## MCM6 DNA replication licensing factor MCM6 in Saccharomyces cerevisiae [P53091]

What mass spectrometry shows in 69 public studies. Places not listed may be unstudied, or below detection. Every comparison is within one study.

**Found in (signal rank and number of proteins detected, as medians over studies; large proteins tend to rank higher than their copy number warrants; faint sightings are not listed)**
• cultured cells; rank 1400 of 3400 (57 studies, middle half 1100 to 1700)
• colonies; rank 1200 of 2500 (1 study)
• meiotic cells; rank 1400 of 2600 (1 study)

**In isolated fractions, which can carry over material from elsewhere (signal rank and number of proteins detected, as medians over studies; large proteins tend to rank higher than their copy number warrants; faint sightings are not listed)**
• cultured cells, chromatin; rank 310 of 4300 (2 studies, 150 to 470)
• cultured cells, nucleus; rank 390 of 3400 (1 study)
• cultured cells, ribosomes; rank 320 of 1900 (1 study)
• cultured cells, carbonate-washed membranes; rank 800 of 2900 (1 study)

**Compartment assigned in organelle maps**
• nucleus; yeast cells

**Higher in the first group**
• 37 °C for 30 min then recovery at 25 °C vs 25 °C, in soluble fraction of Saccharomyces cerevisiae cultures: 1.7× (n=3)
• 37 °C for 60 min vs 25 °C, Hsf1-depleted Msn2/4-deleted cells, in Saccharomyces cerevisiae cells: 2× (n=3)
• 42 °C for 30 min vs 25 °C, control strain, in Saccharomyces cerevisiae anchor-away strain cells: 2.4× (n=3)
• 42 °C for 30 min vs 25 °C, Hsf1-depleted Msn2/4-deleted cells, in Saccharomyces cerevisiae anchor-away strain cells: 2.7× (n=3)
• Hsf1 depletion with Msn2/Msn4 deletion vs control strain, at 37 °C for 30 min, in Saccharomyces cerevisiae anchor-away strain cells: 1.6× (n=3)

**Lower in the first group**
• tunicamycin (4 h) vs untreated, in wild-type Saccharomyces cerevisiae cells grown in SCD medium: 1.7× (n=4)
• tunicamycin (4 h) vs untreated, in rpn4 deletion cells, in wild-type Saccharomyces cerevisiae cells grown in SCD medium: 1.5× (n=4)
• 46 °C for 10 min vs 25 °C, in soluble fraction of Saccharomyces cerevisiae cultures: 3.2× (n=3)
• 46 °C for 30 min vs 25 °C, in soluble fraction of Saccharomyces cerevisiae cultures: 5.9× (n=3)
• replicatively aged vs young cells, both under caloric restriction, in whole-cell extracts of Saccharomyces cerevisiae cells sorted by replicative age: 4.9× (n=3)
• Zeocin vs untreated, in wild-type cells, in chromatin fraction of alpha-factor G1-arrested Saccharomyces cerevisiae cells: 1.8× (n=3)

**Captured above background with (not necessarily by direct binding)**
• GFP-Sgt1 pull-down vs GFP alone, at 30 °C, in anti-GFP pull-downs from Saccharomyces cerevisiae cells expressing GFP or GFP-Sgt1: 2.2× (n=4)
• GFP-Sgt1 pull-down vs GFP alone, after heat shock at 42 °C for 30 min, in anti-GFP pull-downs from Saccharomyces cerevisiae cells expressing GFP or GFP-Sgt1: 2× (n=4)
• GFP-Psf2 pull-down vs untagged control, S phase, in anti-GFP pull-downs from Saccharomyces cerevisiae cells: 20000× (n=3)
• GFP-Psf2 pull-down vs untagged control, hydroxyurea-arrested S phase, in anti-GFP pull-downs from Saccharomyces cerevisiae cells: 8500× (n=3)
• Taf2-Flag pull-down vs untagged strain, in anti-FLAG pull-downs from Saccharomyces cerevisiae cells: 12× (n=3)
• ARS305 origin chromatin purification vs control strain purification, in LexA affinity purifications of chromatin from G1-arrested Saccharomyces cerevisiae cells: 2.7× (n=3)
• Mcm4-GFP pull-down vs untagged control, both untreated, in GFP-trap pull-downs from Saccharomyces cerevisiae W303 cells: 25× (n=4)
• Mcm4-GFP pull-down vs untagged control, both with MMS, in GFP-trap pull-downs from Saccharomyces cerevisiae W303 cells: 9.5× (n=3)

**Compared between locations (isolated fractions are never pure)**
• pellet vs supernatant fraction, unstressed, in high-speed sedimentation fractions of cross-linked lysate of Saccharomyces cerevisiae cells expressing Myc-tagged Tpk3: 1.6× higher (n=3)

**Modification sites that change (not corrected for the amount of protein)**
• T423 and/or S427 phosphorylation (P53091): nitrogen starvation vs exponential growth, wild type, in Saccharomyces cerevisiae wild-type cells grown in synthetic dextrose complete medium: 1.5× higher (n=6)
• T75 phosphorylation (P53091): nitrogen starvation vs exponential growth, wild type, in Saccharomyces cerevisiae wild-type cells grown in synthetic dextrose complete medium: 2.2× lower (n=6)